== Linear (M1) tetraubiquitin versus monoubiquitin pull-downs from Arabidopsis thaliana leaves after Pseudomonas syringae pv. maculicola infection ==

Leaves were collected from four-week-old Arabidopsis plants one day after infection with Pseudomonas syringae pv. maculicola ES4326. Their extracts were passed over beads carrying head-to-tail (M1-linked) tetraubiquitin, with monoubiquitin beads as the control. In animals, linear ubiquitin chains are a recognised signal in immune and inflammatory signalling, and this design asks which plant proteins can recognise them.

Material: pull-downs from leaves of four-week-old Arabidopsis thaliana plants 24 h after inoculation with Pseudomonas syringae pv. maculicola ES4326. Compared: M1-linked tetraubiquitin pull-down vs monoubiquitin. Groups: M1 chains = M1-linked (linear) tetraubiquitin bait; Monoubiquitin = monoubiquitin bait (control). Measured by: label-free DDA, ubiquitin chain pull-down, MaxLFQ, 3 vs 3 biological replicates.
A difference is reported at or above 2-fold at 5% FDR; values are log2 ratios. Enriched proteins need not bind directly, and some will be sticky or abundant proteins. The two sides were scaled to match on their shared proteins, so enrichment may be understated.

Of 994 proteins tested, 66 were enriched.

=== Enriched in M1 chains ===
RICE1 (Protein RISC-INTERACTING CLEARING 3'-5' EXORIBONUCLEASE 1): +5.3, 3/3 agree; At3g18860 (Transducin family protein / WD-40 repeat family protein): +4.3, 3/3 agree; NSP1 (Thiohydroximate-O-sulfate sulfur/sulfate-lyase (nitrile-forming) NSP1): +3.1, 3/3 agree; CAT1 (Catalase-1): +3.0, 3/3 agree; NSP4 (Thiohydroximate-O-sulfate sulfur/sulfate-lyase (nitrile-forming) NSP4): +2.9, 3/3 agree; CAT2 (Catalase-2): +2.7, 3/3 agree; At3g07010 (Probable pectate lyase 8): +2.5, 3/3 agree; CAT3 (Catalase-3): +2.4, 3/3 agree; SBE2.1 (1,4-alpha-glucan-branching enzyme 2-1, chloroplastic/amyloplastic): +2.3, 3/3 agree; At3g28220 (AT3g28220/T19D11_3): +2.1, 3/3 agree; SKS4 (At4g22010): +2.0, 3/3 agree; RH6 (DEAD-box ATP-dependent RNA helicase 6): +1.9, 3/3 agree; At5g27710 (At5g27710): +1.7, 3/3 agree; At1g29670 (GDSL esterase/lipase At1g29670): +1.7, 3/3 agree; At3g20820 (Leucine-rich repeat (LRR) family protein): +1.6, 3/3 agree; RBP45B (Polyadenylate-binding protein RBP45B): +1.6, 3/3 agree; GAPCP1 (Glyceraldehyde-3-phosphate dehydrogenase GAPCP1, chloroplastic): +1.5, 3/3 agree; CRRSP38 (Cysteine-rich repeat secretory protein 38): +1.4, 3/3 agree; BIP2 (Heat shock 70 kDa protein BIP2): +1.4, 3/3 agree; F5K20_290 (AT3G53990 protein): +1.3, 3/3 agree; NSP5 (Thiohydroximate-O-sulfate sulfur/sulfate-lyase (nitrile-forming) NSP5): +1.3, 3/3 agree; CSP2 (Cold shock protein 2): +1.3, 3/3 agree; CRRSP55 (Cysteine-rich repeat secretory protein 55): +1.3, 3/3 agree; SRRP1 (AT3g23700/MYM9_3): +1.2, 3/3 agree; CYFBP (Fructose-1,6-bisphosphatase, cytosolic): +1.1, 3/3 agree; UBP12 (Ubiquitin C-terminal hydrolase 12): +1.1, 3/3 agree.
BIP1 (Heat shock 70 kDa protein BIP1): +1.1, 3/3 agree; HSP70-10 (Heat shock 70 kDa protein 10, mitochondrial): +1.1, 3/3 agree; TAF15B (Transcription initiation factor TFIID subunit 15b): +1.1, 3/3 agree; BXL1 (Beta-D-xylosidase 1): +1.1, 3/3 agree; BCCP1 (Biotin carboxyl carrier protein of acetyl-CoA carboxylase 1, chloroplastic): +1.1, 3/3 agree; PAB8 (Polyadenylate-binding protein 8): +1.0, 3/3 agree; MQD19.19 (Aluminum induced protein with YGL and LRDR motifs): +1.0, 3/3 agree; T22E16.90 (Glucan endo-1,3-beta-D-glucosidase): +1.0, 3/3 agree; IBR3 (Probable acyl-CoA dehydrogenase IBR3): +1.0, 3/3 agree; At4g11521 (Putative cysteine-rich receptor-like protein kinase At4g11521): +1.0, 3/3 agree; RDL2 (Probable cysteine protease RDL2): +1.0, 3/3 agree.

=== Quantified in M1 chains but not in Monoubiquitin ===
RICE2 (Protein RISC-INTERACTING CLEARING 3'-5' EXORIBONUCLEASE 2): 3/3 replicates; At3g01560 (Proline-rich receptor-like kinase, putative (DUF1421)): 3/3 replicates; At5g14540 (AT5G14540 protein): 3/3 replicates; RPS14B (Small ribosomal subunit protein uS11y): 3/3 replicates; At2g25970 (F17H15.1/F17H15.1): 3/3 replicates; GRP23 (Pentatricopeptide repeat-containing protein At1g10270): 3/3 replicates; TUBB9 (Tubulin beta-9 chain): 3/3 replicates; At5g53330 (Proline-rich cell wall protein-like): 3/3 replicates; SBE2.2 (1,4-alpha-glucan-branching enzyme 2-2, chloroplastic/amyloplastic): 3/3 replicates; TOL6 (TOM1-like protein 6): 3/3 replicates; At1g33810 (Zinc finger/BTB domain protein): 3/3 replicates; PRXIIB (Peroxiredoxin-2B): 3/3 replicates; At5g42850 (Thioredoxin-like protein Clot): 3/3 replicates; At4g16260 (Probable glucan endo-1,3-beta-glucosidase At4g16260): 3/3 replicates; RH14 (DEAD-box ATP-dependent RNA helicase 14): 3/3 replicates; At1g29660 (GDSL esterase/lipase At1g29660): 3/3 replicates; FOLD4 (Bifunctional protein FolD 4, chloroplastic): 3/3 replicates; MBK5.9 (GroES-like zinc-binding alcohol dehydrogenase family protein): 3/3 replicates.
WHY1 (Single-stranded DNA-binding protein WHY1, chloroplastic): 3/3 replicates; AGLU1 (Maltase): 3/3 replicates; SDH2-1 (Succinate dehydrogenase [ubiquinone] iron-sulfur subunit 1, mitochondrial): 3/3 replicates; AGO1 (Protein argonaute 1): 3/3 replicates; At1g43690 (At1g43690/F2J6_4): 3/3 replicates; PAF2 (Proteasome subunit alpha type-1-B): 3/3 replicates; MPK11 (Mitogen-activated protein kinase 11): 3/3 replicates; ndhN (NAD(P)H-quinone oxidoreductase subunit N, chloroplastic): 3/3 replicates; ADT5 (Arogenate dehydratase 5, chloroplastic): 3/3 replicates; MORF8 (Multiple organellar RNA editing factor 8, chloroplastic/mitochondrial): 3/3 replicates; HON4 (Winged-helix DNA-binding transcription factor family protein): 3/3 replicates.

The RNA exonuclease RICE1 shows the strongest enrichment, followed by a WD-40 repeat protein, nitrile-specifier proteins and all three catalases. The deubiquitinase UBP12 and the TOM1-like protein TOL6, a family carrying ubiquitin-binding domains, are also enriched. Many of these proteins are captured by K48-linked chains too, so they are not necessarily specific to the linear linkage.